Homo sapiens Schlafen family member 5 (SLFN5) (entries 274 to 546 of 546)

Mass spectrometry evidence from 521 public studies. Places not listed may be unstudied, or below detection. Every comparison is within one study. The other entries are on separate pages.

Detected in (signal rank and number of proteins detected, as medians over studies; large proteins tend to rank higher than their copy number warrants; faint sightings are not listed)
kidney; rank 2600 of 4500 (3 studies, 1900 to 2900)
skin; rank 2900 of 5200 (3 studies, 2200 to 3500)
intestinal epithelial cell monolayers; rank 2900 of 5500 (1 study)
SCC61 cells; rank 2300 of 3300 (1 study)
MDA-MB-415 cells; rank 2500 of 4000 (1 study)
HEK293 cells; rank 3700 of 8700 (4 studies, 2300 to 5100)
SaOS-2 cells; rank 3300 of 7000 (1 study)
A549 cells (Homo sapiens with Simian adenovirus Y25 with Severe acute respiratory syndrome coronavirus 2); rank 3200 of 6400 (1 study)
K029A cells; rank 3300 of 6600 (1 study)
JeKo-1 cells; rank 3000 of 5500 (1 study)
A375R cells; rank 3100 of 5600 (1 study)
RS4;11 cells; rank 3100 of 5800 (1 study)
A375 cells; rank 3200 of 6000 (10 studies, middle half 2700 to 3700)
colon cancer cells; rank 3200 of 6100 (1 study)
A431 cells; rank 3700 of 7900 (1 study)
dermal lymphatic endothelial cells; rank 2800 of 4600 (1 study)
glioblastoma cells; rank 3500 of 7200 (3 studies, 1700 to 4900)
colorectal tumor; rank 3800 of 8000 (2 studies, 3500 to 4000)
myotubes; rank 2900 of 4800 (1 study)
RC-K8 cells; rank 3700 of 7800 (1 study)
enteroids; rank 3400 of 6300 (1 study)
lymphoma cell lines; rank 4100 of 9100 (1 study)
MCF-7 cells; rank 3500 of 6900 (7 studies, 1300 to 4900)
intermediate monocytes; rank 2700 of 4100 (1 study)
22Rv1 cells; rank 3100 of 5100 (1 study)
HFF cells infected with parasites (Toxoplasma gondii with Homo sapiens); rank 2700 of 4000 (1 study)
LNCaP cells; rank 3500 of 6400 (4 studies, 2600 to 4300)
U2OS cells; rank 3700 of 7000 (8 studies, middle half 2800 to 4000)
1321N1 cells; rank 4600 of 11000 (1 study)
skin tumor; rank 3600 of 6500 (1 study)
pancreas; rank 3500 of 6300 (2 studies)
peripheral blood leukemia cells; rank 3400 of 5700 (2 studies, 3200 to 3500)
OVSAHO cells; rank 3100 of 5000 (1 study)
cervical squamous cell carcinoma cells; rank 3500 of 6300 (1 study)
bronchoalveolar lavage fluid; rank 3000 of 4600 (1 study)
Caco-2 cells (Homo sapiens with Severe acute respiratory syndrome coronavirus 2); rank 3800 of 7400 (1 study)
Huh1 cells; rank 3500 of 5900 (2 studies, 2400 to 4600)
skin organoid epidermis; rank 3900 of 7100 (1 study)
SW1463 cells; rank 4300 of 8600 (1 study)
neutrophils; rank 3300 of 5000 (1 study)
colon; rank 3200 of 4800 (3 studies, 2600 to 3900)
Ewing sarcoma xenograft tumors (Homo sapiens with Mus musculus); rank 3500 of 5600 (1 study)
HaCaT cells (Homo sapiens with Human alphaherpesvirus 1); rank 3600 of 5800 (1 study)
PNT1A cells; rank 3400 of 5300 (1 study)
retinal pigment epithelium; rank 4000 of 7100 (1 study)
SNU-423 cells; rank 3800 of 6600 (1 study)
proximal tubular epithelial cells; rank 3800 of 6400 (1 study)
liver metastasis; rank 4000 of 7000 (1 study)
CD34+ hematopoietic stem/progenitor cells; rank 4000 of 7000 (1 study)
GAMG cells; rank 4000 of 7000 (2 studies, 3300 to 4800)
colon mucosa; rank 3400 of 4900 (1 study)
iPSC-derived cardiac cells; rank 4100 of 6800 (1 study)
HCT116 cells; rank 4000 of 6700 (15 studies, middle half 2900 to 4600)
patient-derived tumoroids; rank 4000 of 6600 (1 study)
microglia; rank 4200 of 7200 (1 study)
Caco-2 cells; rank 4200 of 7100 (2 studies, 4000 to 4400)
kidney tubulointerstitium; rank 4100 of 6800 (1 study)
OV81.2 cells; rank 4300 of 7200 (1 study)
Hep3B2.1-7 cells; rank 4100 of 6600 (1 study)
colorectal cancer organoids; rank 4100 of 6300 (2 studies, 3900 to 4200)
iPSC-derived astrocytes (Homo sapiens with JC polyomavirus); rank 4400 of 7600 (1 study)
iPSC-derived microglia; rank 4200 of 6700 (2 studies, 3700 to 4600)
pancreatic neuroendocrine neoplasm; rank 4300 of 7000 (1 study)
NCI-H292 cells; rank 4000 of 6000 (1 study)
myocardium; rank 4000 of 6000 (1 study)
SK-MEL-147 cells; rank 4600 of 8000 (1 study)
Huh7 cells; rank 4800 of 8600 (2 studies, 3800 to 5800)
KM12C cells; rank 4400 of 6800 (1 study)
KM12 cells; rank 4400 of 6700 (1 study)
T-ALL cells; rank 4800 of 7500 (1 study)
Ishikawa cells; rank 4600 of 6800 (1 study)
embryoid bodies; rank 4800 of 7200 (1 study)
induced pluripotent stem cells; rank 5000 of 7600 (2 studies, 4900 to 5100)
cerebral organoids; rank 5100 of 7800 (1 study)
gastric cancer cell lines; rank 5100 of 7500 (1 study)
cultured cancer cells; rank 5400 of 8300 (1 study)
LS180 cells; rank 6600 of 11000 (1 study)

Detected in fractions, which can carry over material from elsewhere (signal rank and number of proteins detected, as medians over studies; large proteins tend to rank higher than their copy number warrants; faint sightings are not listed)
fibroblasts, nucleus; rank 940 of 6600 (1 study)
fibroblasts, nucleus (Homo sapiens with Murine respirovirus); rank 1000 of 6600 (1 study)
pancreatic cancer cell lines, nucleus; rank 660 of 2800 (1 study)
IMR-90 cells, insoluble fraction; rank 1100 of 7300 (1 study)
HCT116 cells, nucleus; rank 880 of 4700 (1 study)
cerebral cortex, microvessels; rank 1200 of 6100 (1 study)
RPE1 cells, chromatin; rank 1200 of 4600 (1 study)
engineered vascular tissue, ECM-enriched extract (guanidine); rank 2000 of 7800 (1 study)
glioblastoma cells, mitochondria-associated membranes; rank 2200 of 7500 (1 study)

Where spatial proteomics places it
nucleus; U2OS cells, NCI-H1568 cells, NCI-H1975 cells, NCI-H2009 cells, SGBS preadipocytes

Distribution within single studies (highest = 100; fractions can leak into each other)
thyroid cancer cells 100, pleura cancer cell lines 100, upper aerodigestive tract cancer cell lines 60, central nervous system cancer cell lines 58, down to autonomic ganglia cancer cell lines 10
HCC1954 cells 100, MCF7 cells 73, HCC70 cells 68, HCC1937 cells 58, down to SK-BR-3 cells 30
SUM149PT cells 100, HCC1143 cells 98, HCC38 cells 81, T47D cells 68, down to CAL-51 cells 30
HCC2157 cells 100, HCC1599 cells 62, MDA-MB-231 cells 60, SUM185PE cells 56, down to BT-549 cells 35
hepatic stellate cells 100, Kupffer cells 99, liver sinusoidal endothelial cells 48
foreskin fibroblasts 100, embryoid bodies 17, induced pluripotent stem cells 14
foreskin fibroblasts 100, embryoid bodies 34, embryonic stem cells 28
foreskin fibroblasts 100, embryoid bodies 57, embryonic stem cells 30
BEL-1 cells cell surface 100, SUP-B15 cells cell surface 73, KOPN-8 cells cell surface 44, EBV B lymphoblastoid cells cell surface 30, down to SEM cells cell surface 21
SK-MEL-3 cells 100, RPMI-7951 cells 82, SH-4 cells 66, A375 cells 66, down to SK-MEL-1 cells 14
TALL-104 cells 100, COG-LL-317 cells 90, CCRF-HSB-2 cells 57, P12-ICHIKAWA cells 54, down to NALM-6 cells 8
SU.86.86 cells 100, KYSE-270 cells 17, COR-L24 cells 1
foreskin fibroblasts 100
HUVEC 100, iPSC-derived endothelial cells 95, induced pluripotent stem cells 7
CAL-33 cells 100, Jurkat cells 47, SK-N-AS cells 25, HEK293T cells 5
stromal vascular fraction 100, white adipose tissue 56, adipocytes 28
RPE1 cells 100, U2OS cells 38, HCT116 cells 32, HEK293T cells 12
NCI-H1975 cells 100, A431 cells 94, LPS141 cells 65, Jurkat cells 52, down to SK-MEL-2 cells 28
SW1990 cells 100, Panc 10.05 cells 68, HPAC cells 45, MIA PaCa-2 cells 4, down to PANC-1 cells 2
Jurkat cells 100, RKO cells 54, GAMG cells 17, LNCaP cells 11, down to HEK293 cells 1
GIN28 cells 100, GIN8 cells 57, astrocytes 49
GIN28 cells membranes 100, astrocytes membranes 82, GIN8 cells membranes 41, GIN31 cells membranes 27
ES-2 cells 100, NIH:OVCAR-3 cells 70, JHOC-5 cells 44, OVSAHO cells 42, down to KURAMOCHI cells 27

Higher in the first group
6 Gy irradiation (48 h) vs untreated, in PBRM1 knockout cells — human 1BR3-hTERT immortalized fibroblasts — 1.4-fold (n=2)
vemurafenib (24 h) vs untreated — human A375 melanoma cells — 1.7-fold (n=3)
gefitinib (48 h) vs untreated, both with control siRNA — human A431 epidermoid carcinoma cells — 1.6-fold (n=3)
PR8 wild-type influenza A virus infection vs mock — human A549 cells — 2.1-fold (n=6)
influenza A virus infection (18 h) vs mock — human A549 cells — 2.3-fold (n=3)
IFN-beta deltaS13 10x vs mock — human A549 lung epithelial cells carrying an ISG15-promoter Renilla reporter (AIR cells) — 2.2-fold (n=3)
nsp15 H235A EndoU mutant vs wild-type SARS-CoV-2 (72 h) — human stem cell-derived lung alveolar type II epithelial cells — 2.1-fold (n=3)
nsp15 K290A EndoU mutant vs wild-type SARS-CoV-2 (72 h) — human stem cell-derived lung alveolar type II epithelial cells — 2.8-fold (n=3)
LPS (24 h) vs untreated — differentiated polarized monolayers of human ARPE-19 cells — 1.6-fold (n=3)
EBV infection (4 days) vs uninfected — primary B cells isolated from human peripheral blood and cultured — 1.3-fold (n=3)
EBV infection (7 days) vs uninfected — primary B cells isolated from human peripheral blood and cultured — 1.8-fold (n=3)
EBV infection (14 days) vs uninfected — primary B cells isolated from human peripheral blood and cultured — 1.9-fold (n=3)
EBV infection (28 days) vs uninfected — primary B cells isolated from human peripheral blood and cultured — 1.8-fold (n=3)
interferon gamma vs untreated — human blood outgrowth endothelial cells grown in culture — 2.3-fold (n=3)
interferon gamma vs untreated — cultured human brain endothelial cells — 1.8-fold (n=3)
CD44 siRNA knockdown vs control — human BT-20 breast cancer cells — 1.3-fold (n=3)
RS-35d (20 µM, 24 h) vs DMSO vehicle — human BxPC-3 pancreatic ductal adenocarcinoma cells — 8.8-fold (n=3)
SARS-CoV-2 infection (24 h) vs mock — human Calu-3 cells — 1.3-fold (n=3)
ancestral SARS-CoV-2 (3 days) vs UV-inactivated ancestral virus — human Calu-3 lung adenocarcinoma cells — 1.6-fold (n=3)
ancestral SARS-CoV-2 (3 days) vs not infected — human Calu-3 lung adenocarcinoma cells — 1.6-fold (n=3)
alpha variant SARS-CoV-2 (3 days) vs not infected — human Calu-3 lung adenocarcinoma cells — 1.6-fold (n=3)
ancestral SARS-CoV-2 (7 days) vs UV-inactivated ancestral virus — human Calu-3 lung adenocarcinoma cells — 1.3-fold (n=3); this study has 2 more such comparisons
inflamed Crohn's disease vs non-IBD control — colon mucosa from surgical resections of humans — 2-fold (n=8)
interferon gamma (600 ng/ml, 48 h) vs DMSO vehicle control — colorectal cancer patient-derived organoid cells expanded in culture — 3-fold (n=3)
GC7 vs untreated — human DU145 prostate cancer cells — 2.5-fold (n=3)
embryoid body differentiation vs undifferentiated stem cells — embryoid bodies differentiated from human HS980 embryonic stem cells vs human HS980 embryonic stem cells — 1.8-fold (n=3)
HSV-1 RF (3 h) vs mock — nuclear fraction of primary human foreskin fibroblasts — 7.8-fold (n=3)
HSV-1 infection 48 h vs 0 h — human gingival fibroblasts cultured in vitro — 1.6-fold (n=3)
HSV-1 infection 72 h vs 0 h — human gingival fibroblasts cultured in vitro — 1.6-fold (n=3)
TGFB1 (10 ng/mL, 48 h) vs untreated — human HCCLM3 hepatocellular carcinoma cells — 1.8-fold (n=3)
auxin-induced UPF1 depletion (15 h) vs DMSO — human HCT116 cells with auxin-inducible degron-tagged UPF1 — 1.6-fold (n=5)
auxin-induced UPF1 depletion (18 h) vs DMSO — human HCT116 cells with auxin-inducible degron-tagged UPF1 — 1.6-fold (n=5)
auxin-induced UPF1 depletion (24 h) vs DMSO — human HCT116 cells with auxin-inducible degron-tagged UPF1 — 1.9-fold (n=4)
hypoxia (1% O2, 1 week) vs normoxia (21% O2) — human HEK293 wild-type cells — 1.6-fold (n=3)
doxycycline-induced SPG7 E409Q vs uninduced (DMSO) — human HEK cells with inducible His-tagged SPG7 — 1.9-fold (n=5)
miR-940 overexpression vs control pre-miR transfection — human HT-1080 fibrosarcoma cells — 1.6-fold (n=4)
PSTK knockout vs wild type — human HT-1080 cells — 2.6-fold (n=5)
PSTK knockout vs wild type, both treated with BSO — human HT-1080 cells — 3-fold (n=5)
PHD2 and GSTP1 double knockout vs control — human HT29 colorectal cancer cells — 3.9-fold (n=3)
10 µM DUBTAC A1 (48 h) vs DMSO — human Huh7 cells — 1.7-fold (n=3)
serum starvation (0.01% FBS, 1 day) vs complete medium — proliferative early-passage human IMR90 lung fibroblasts — 2.3-fold (n=3)
Ngn2-induced neurons (18 days) vs hiPSCs — human hiPSC-derived Ngn2-induced neurons vs human hiPSCs — 3.8-fold (n=2)
day 1 vs day 0 of neuronal differentiation — H9 human embryonic stem cells differentiating into induced neurons by NGN2 induction — 1.6-fold (n=2)
day 2 vs day 0 of neuronal differentiation — H9 human embryonic stem cells differentiating into induced neurons by NGN2 induction — 2-fold (n=2)
day 4 vs day 0 of neuronal differentiation — H9 human embryonic stem cells differentiating into induced neurons by NGN2 induction — 1.9-fold (n=2)
day 6 vs day 0 of neuronal differentiation — H9 human embryonic stem cells differentiating into induced neurons by NGN2 induction — 2-fold (n=2); this study has 4 more such comparisons
day 7 of neuronal induction vs undifferentiated iPSCs — human iPSC-derived cells carrying doxycycline-inducible NGN2, cultured feeder-free — 2.8-fold (n=3)
day 14 of neuronal induction vs undifferentiated iPSCs — human iPSC-derived cells carrying doxycycline-inducible NGN2, cultured feeder-free — 4.2-fold (n=3)
iPSC-derived endothelial cells (day 21) vs undifferentiated iPSCs — human iPSC-derived endothelial cells vs human induced pluripotent stem cells — 15-fold (n=3)
day 17 of differentiation vs day 0 — human induced pluripotent stem cells differentiated into keratinocytes in culture — 10-fold (n=5)
IFNγ plus LPS (48 h) vs untreated — macrophages differentiated from human induced pluripotent stem cells — 3.3-fold (n=3)
IFNγ plus LPS vs IL-4 (48 h) — macrophages differentiated from human induced pluripotent stem cells — 3.1-fold (n=3)
LPS (24 h) vs unstimulated — human iPSC-derived macrophages (KOLF2 line) differentiated in culture — 1.5-fold (n=3)
day 3 of neuronal differentiation vs undifferentiated iPSCs — human KOLF2.1J iPSCs differentiated into neurons in culture — quantified only in day 3 (n=5)
day 10 of neuronal differentiation vs undifferentiated iPSCs — human KOLF2.1J iPSCs differentiated into neurons in culture — quantified only in day 10 (n=5)
day 14 of neuronal differentiation vs undifferentiated iPSCs — human KOLF2.1J iPSCs differentiated into neurons in culture — quantified only in day 14 (n=5)
day 4 of differentiation vs day 0 iPSCs — human Ff-I01 iPSCs differentiated into hepatocyte-like cells in 2D culture — 2.8-fold (n=2)
day 7 of differentiation vs day 0 iPSCs — human Ff-I01 iPSCs differentiated into hepatocyte-like cells in 2D culture — 2.4-fold (n=3)
day 9 of differentiation vs day 0 iPSCs — human Ff-I01 iPSCs differentiated into hepatocyte-like cells in 2D culture — 2.4-fold (n=3)
day 11 of differentiation vs day 0 iPSCs — human Ff-I01 iPSCs differentiated into hepatocyte-like cells in 2D culture — 1.6-fold (n=3)
CTL019 CAR-T cells (3 days) vs no CAR-T cells, non-targeting control — human JeKo-1 mantle cell lymphoma cells with CRISPR activation — 3.8-fold (n=3)
erdafitinib-resistant vs parental — human JMSU1 bladder cancer cells — 1.7-fold (n=3)
pitavastatin (24 h) vs DMSO, in BRAF-inhibitor resistant cells — human K029A melanoma cells — 1.4-fold (n=3)
aortic valve stenosis vs mitral valve regurgitation — left ventricular myocardial tissue of human adults — 2-fold (n=17)
TGF-β1 (10 days) vs untreated — human MCF10A cells — 1.5-fold (n=2)
tamoxifen-resistant (TAMR) vs parental, both serum-starved and unstimulated — human MCF7 breast cancer cells — quantified only in TAMR 0 min (n=3)
tamoxifen-resistant (TAMR) cells with 4-hydroxytamoxifen vs parental cells in normal medium — human MCF7 breast cancer cells — quantified only in TAMR (n=3)
CD44 siRNA knockdown vs control — human MDA-MB-231 breast cancer cells — 1.4-fold (n=3)
palbociclib (7 days) vs DMSO, in serum-containing medium — human MDA-MB-231 breast cancer cells — 1.8-fold (n=2)
palbociclib (7 days) vs DMSO, serum-free medium for the last 24 h — human MDA-MB-231 breast cancer cells — 1.6-fold (n=3)
TR-57 (150 nM, 48 h) vs DMSO vehicle — human MDA-MB-231 triple-negative breast cancer cells — 1.9-fold (n=11)
palbociclib (24 h) vs DMSO — human MM.1S multiple myeloma cells — 1.3-fold (n=2)
YKL-06-102 (24 h) vs DMSO — human MM.1S multiple myeloma cells — 1.4-fold (n=2)
dexamethasone plus spironolactone 10 µM vs solvent control — human MM1.S multiple myeloma cells — 1.9-fold (n=4)
PMA (96 h) vs untreated — human MO3.13 oligodendroglial cell line — 2.3-fold (n=3)
PMA vs untreated — human MO3.13 oligodendroglial cell line — 1.6-fold (n=3)
M1 polarization (LPS + IFN-gamma) vs M2 polarization (IL-4 + IL-13) — in vitro polarized macrophages derived from blood monocytes of healthy donors — 5.1-fold (n=3)
IFN-γ (24 h) vs no IFN-γ, both with negative control siRNA — human NCI-H1944 lung adenocarcinoma cells — 1.3-fold (n=3)
IFN-γ (48 h) vs no IFN-γ, both with negative control siRNA — human NCI-H1944 lung adenocarcinoma cells — 2.2-fold (n=3)
IFN-γ (24 h) vs no IFN-γ, both with PTP4A1 siRNA — human NCI-H1944 lung adenocarcinoma cells — 1.6-fold (n=3)
IFN-γ (48 h) vs no IFN-γ, both with PTP4A1 siRNA — human NCI-H1944 lung adenocarcinoma cells — 3-fold (n=3)
doxycycline-induced CDS2 knockout vs DMSO vehicle — human OMM2.5 uveal melanoma cells expressing Cas9 with a doxycycline-inducible CDS2 sgRNA — 1.5-fold (n=3)
BCL2 inhibitor (72 h) vs DMSO — human high-grade serous ovarian cancer cells — 2.1-fold (n=3)
sotorasib (3 days) vs DMSO — human pancreatic ductal adenocarcinoma cells — 1.8-fold (n=3)
sotorasib (5 days) vs DMSO — human pancreatic ductal adenocarcinoma cells — 1.8-fold (n=3)
JWJ-01-306 (5 days) vs DMSO — human pancreatic ductal adenocarcinoma cells — 1.5-fold (n=3)
500 nM brequinar (7 days) vs DMSO — human PaTu-8902 pancreatic cancer cells — 1.4-fold (n=3)
5 uM brequinar (7 days) vs DMSO — human PaTu-8902 pancreatic cancer cells — 1.6-fold (n=3)
long-term zinc treatment vs untreated — human PC-3 prostate cancer cells — 2-fold (n=3)
β-boswellic acid (50 µM, 48 h) vs untreated — human PC-3 prostate cancer cells — 2.2-fold (n=3)
castration-resistant LNCaP-AI vs hormone-naive LNCaP tumours — orthotopic tumours from human LNCaP prostate cancer cells grown in the prostate of male nude mice — 3.4-fold (n=3)
CTCF degradation by IAA (48 h) vs untreated — human SEM B-cell acute lymphoblastic leukemia cells carrying an auxin-inducible degron on CTCF — 1.9-fold (n=3)
10 µM TBBPA vs DMSO (4 days) — in vitro differentiated human SGBS adipocytes — 1.5-fold (n=4)
10 µM TCBPA vs DMSO (4 days) — in vitro differentiated human SGBS adipocytes — 1.5-fold (n=4)
10 µM TCBPA vs DMSO (8 days) — in vitro differentiated human SGBS adipocytes — 1.6-fold (n=4)
differentiation for 10 days vs undifferentiated, wild type — human SH-SY5Y neuroblastoma cells — 5.1-fold (n=3)
2 days after wounding vs 1 day after wounding — full-thickness skin biopsies from leg wounds of healthy older adults — 1.3-fold (n=14)
7 days after wounding vs 1 day after wounding — full-thickness skin biopsies from leg wounds of healthy older adults — 1.4-fold (n=14)
CDS2 knockout vs control sgRNA — human SK-MEL-2 melanoma cells — 2.3-fold (n=4)
MZ1-resistant vs parental — human SUM159 breast cancer cells — 1.6-fold (n=4)
40 nM bis-HTE-dd-cGAMP for 18 h vs untreated — human THP-1 monocytic cells — quantified only in bis-HTE-dd-cGAMP (n=4)
heat-inactivated MVA (12 h) vs mock-infected (12 h) — PMA-differentiated human THP-1 macrophages — 1.8-fold (n=2)
PMA-differentiated M0 macrophages vs undifferentiated THP-1 monocytes — PMA-differentiated human THP-1 macrophages vs human THP-1 cells — quantified only in M0 (n=3)
2% DMSO vs N2B27 medium without DMSO — human naive pluripotent stem cells differentiated in 2D culture toward trophectoderm — 2.6-fold
temozolomide for 13 days vs untreated — human U251 glioblastoma cells under continuous temozolomide treatment — 2.4-fold (n=5)

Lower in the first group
NS1 G184R vs NS1 G184 virus (S103/I106 background) — human A549 cells — 1.5-fold (n=6)
adrenocortical tumour vs normal adrenal tissue — adrenal gland tissue from children — 2.1-fold (n=32)
adipogenic differentiation (14 days) vs undifferentiated — human bone marrow-derived mesenchymal stromal cells expanded in culture — 4.2-fold (n=5)
48 h after BCR stimulation vs before stimulation — primary chronic lymphocytic leukemia B cells from peripheral blood of patients, cultured ex vivo — 1.5-fold (n=6)
96 h after BCR stimulation vs before stimulation — primary chronic lymphocytic leukemia B cells from peripheral blood of patients, cultured ex vivo — 2.4-fold (n=6)
rosiglitazone vs solvent control — adipocytes differentiated in culture from stromal vascular fraction cells of human subcutaneous adipose tissue — 1.6-fold (n=7)
STIL vs FOXJ1-negative epithelium — laser-microdissected epithelial cells from human fallopian tube lesions and high-grade serous carcinoma — 1.5-fold (n=8)
invasive carcinoma vs FOXJ1-negative epithelium — laser-microdissected epithelial cells from human fallopian tube lesions and high-grade serous carcinoma — 1.5-fold (n=6)
PFN1 overexpression vs empty vector — human NCI-H1299 lung adenocarcinoma cells — 2.3-fold (n=3)
gefitinib-resistant HCC827/GR vs parental HCC827 — human HCC827 lung adenocarcinoma cells — 2.3-fold (n=3)
BRG1 knockout after 8 months vs early time point — human HCT116 colorectal cancer cells — 1.7-fold (n=2)
indisulam (24 h) vs DMSO — human HCT116 cells — 1.7-fold (n=6)
L444P GCase overexpression vs empty vector — human Flp-In T-REx HEK293 cells inducibly expressing V5-FLAG-tagged GCase or empty vector — 1.6-fold (n=2)
HCMV infection (72 h) vs mock, in ZAP knockout cells — human HFF-1 foreskin fibroblasts — 1.7-fold (n=4)
NCGC-6782 (1 µM, 24 h) vs DMSO — human HT-1080 cells — 1.8-fold (n=4)
DMAG-17 (3 days) vs untreated — proliferative early-passage human IMR90 lung fibroblasts — 3.1-fold (n=3)
iPSC 201B7 vs parental dermal fibroblasts — human induced pluripotent stem cells 201B7 vs human dermal fibroblasts HDF1388 in culture — 11-fold (n=3)
day 60 vs day 5 of maturation, cTnC D65A mutant — human iPSC-derived cardiomyocytes — 3-fold (n=3)
day 5 vs day 3 of doxycycline-induced NGN3 differentiation — human NGN3-inducible iPSC-derived neurons (NGN3m line) differentiated in culture — quantified only in Day 3 (n=3)
day 17 of differentiation vs day 0 iPSCs — human Ff-I01 iPSCs differentiated into hepatocyte-like cells in 2D culture — 2.5-fold (n=2)
apical-out suspension culture vs Matrigel culture, both in differentiation medium for 6 days — human jejunal enteroids derived from adult stem cells — 3.6-fold (n=4)
pitavastatin plus GGPP vs pitavastatin alone, in BRAF-inhibitor resistant cells — human K029A melanoma cells — 1.4-fold (n=3)
LNCaP prostate cancer cells vs benign RWPE-1 cells, both in MEM — human LNCaP prostate cancer cells vs human RWPE-1 benign prostate epithelial cells — 2.3-fold (n=3)
10 nM R1881 vs ethanol vehicle — human LNCaP cells grown in charcoal-stripped serum medium — 1.6-fold (n=3)
doxycycline-induced expanded PABPN1 (Ala16) vs vehicle — insoluble fraction of human MB135 myoblasts with inducible PABPN1 Ala16 — 4.4-fold (n=3)
co-culture with neural progenitor cells vs spheroids alone — human MCF-7 breast cancer cells FACS-sorted from 3D spheroids — 1.4-fold (n=4)
M2a (M-CSF, then IL-4 and IL-13) vs M1 (GM-CSF, then LPS and IFN-γ) — primary human monocyte-derived macrophages differentiated in vitro from blood CD14+ monocytes — 34-fold (n=4)
IGF1 supplementation vs none, day 5 of differentiation — primary human myotubes differentiated in culture from skeletal muscle myoblasts in serum-free medium — 2-fold (n=4)
day 10 vs day 1 of differentiation, without IGF1 — primary human myotubes differentiated in culture from skeletal muscle myoblasts in serum-free medium — 1.7-fold (n=4)
day 10 vs day 1 of differentiation, with IGF1 — primary human myotubes differentiated in culture from skeletal muscle myoblasts in serum-free medium — 1.6-fold (n=4)
compound T (48 h) vs DMSO — human PC3 cells — 1.7-fold (n=3)
interleukin-6 plus diclofenac vs interleukin-6 alone (6 h) — primary human hepatocytes in culture — 1.7-fold (n=3)
signet ring carcinoma cells vs non-cancerous epithelial cells — laser-microdissected cells from formalin-fixed prostate tissue of a patient with signet ring cell carcinoma — 3.7-fold (n=3)
JNJ-64619178 plus indisulam (96 h) vs DMSO — human PSN1 pancreatic cancer cells — 2-fold (n=8)
rosiglitazone vs DMSO (4 days) — in vitro differentiated human SGBS adipocytes — 1.8-fold (n=4)
10 µM TBBPS vs DMSO (4 days) — in vitro differentiated human SGBS adipocytes — 1.5-fold (n=4)
10 µM TCBPS vs DMSO (4 days) — in vitro differentiated human SGBS adipocytes — 1.5-fold (n=4)
rosiglitazone vs DMSO (8 days) — in vitro differentiated human SGBS adipocytes — 2.5-fold (n=3); this study has 2 more such comparisons
chronic vs acute stimulation at day 6 — in vitro stimulated primary human T cells — 4.1-fold (n=3)
chronic vs acute stimulation at day 8 — in vitro stimulated primary human T cells — 7.4-fold (n=3)

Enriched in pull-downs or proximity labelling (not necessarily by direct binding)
EV RNA-tagged pull-down vs control, 1 h co-incubation — RNA-binding protein pull-downs from human Jurkat T cells co-incubated with EVs from RBE cells — 2.2-fold (n=3)
EV RNA-tagged pull-down vs control, 5 h co-incubation — RNA-binding protein pull-downs from human Jurkat T cells co-incubated with EVs from RBE cells — 9.5-fold (n=3)
YFP-PML pull-down vs wild-type control pull-down, both untreated — anti-GFP nanobody pull-downs from nuclear extracts of human U2OS cells — quantified only in YFP-PML untreated (n=4)
anti-SUMO2/3 IP vs control IgG IP, in wild-type cells — immunoprecipitates from human U2OS cells — quantified only in WT SUMO2/3 IP (n=3)

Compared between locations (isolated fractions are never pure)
primary adipocytes vs stromal vascular fraction — Homo sapiens — 3.5-fold lower (n=7)
nucleus vs cytosol, resting cells — Homo sapiens CD4+ T cells — 2.1-fold higher (n=3)
CD8+ T cells vs B cells — Homo sapiens — quantified only in CD8 T cells (n=4)
cultured fibroblasts vs cultured keratinocytes — Homo sapiens — 2.2-fold lower (n=5)
embryonic stem cells vs foreskin fibroblasts — Homo sapiens — quantified only in Fibroblasts (n=3)
fibroblasts vs iPSCs — Homo sapiens — 6.9-fold higher (n=3)
foreskin fibroblasts vs H9 embryonic stem cells — Homo sapiens — 3.6-fold higher (n=3)
foreskin fibroblasts vs HS980 embryonic stem cells — Homo sapiens — 3.3-fold higher (n=3)
nuclear vs cytoplasmic fraction, mock-infected — Homo sapiens foreskin fibroblasts — 2-fold lower (n=3)
HUVECs vs iPSCs — Homo sapiens — 15-fold higher (n=3)
KURAMOCHI vs NIHOVCAR3 cells — Homo sapiens — 2.4-fold lower (n=6)
SCC-25 cells vs HSC-6 cells — Homo sapiens — quantified only in SCC-25 (n=3)
whole adipose tissue vs stromal vascular fraction — Homo sapiens — 1.8-fold lower (n=7)

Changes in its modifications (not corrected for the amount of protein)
K65 ubiquitylation (GlyGly on lysine) (Q08AF3): atrial fibrillation vs sinus rhythm — left atrial appendage tissue of patients undergoing cardiac valve surgery — 1.8-fold higher (n=3)